## Opa3 (Outer mitochondrial membrane lipid metabolism regulator OPA3), Rattus norvegicus

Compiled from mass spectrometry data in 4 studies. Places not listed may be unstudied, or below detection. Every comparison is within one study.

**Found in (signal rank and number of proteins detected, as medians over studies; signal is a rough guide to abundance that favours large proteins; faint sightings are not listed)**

  kidney tubules: #3400 of 5900 (1 study)
  INS-1E cells: #4500 of 10000 (1 study)
  bone marrow mesenchymal stromal cells: #4300 of 7300 (1 study)

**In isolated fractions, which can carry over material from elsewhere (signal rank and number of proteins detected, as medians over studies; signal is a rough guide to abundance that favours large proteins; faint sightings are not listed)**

  INS-1E cells, membranes: #2700 of 9300 (1 study)

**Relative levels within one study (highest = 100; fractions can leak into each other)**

  angiotumoroids 100, microvascular fragment spheroids 59, tumor cell spheroids 28
  fractions of INS-1E cells: membranes 100, whole 46, nucleus 16

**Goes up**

  angiotumoroid (tumor cells plus microvascular fragments) vs tumor cell spheroid — angiotumoroids of primary rat breast tumor cells co-cultured with adipose-derived microvascular fragments in low-attachment culture vs spheroids of primary rat breast tumor cells grown in low-attachment culture — 2.9× (n=4)
  angiotumoroid (tumor cells plus microvascular fragments) vs microvascular fragment spheroid — angiotumoroids of primary rat breast tumor cells co-cultured with adipose-derived microvascular fragments in low-attachment culture vs spheroids of rat adipose-derived microvascular fragments grown in low-attachment culture — 1.6× (n=4)

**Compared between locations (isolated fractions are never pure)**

  membrane fraction vs total lysate — Rattus norvegicus INS-1E cells — 1.7× higher (n=3)
  nucleus vs total lysate — Rattus norvegicus INS-1E cells — 2.9× lower (n=3)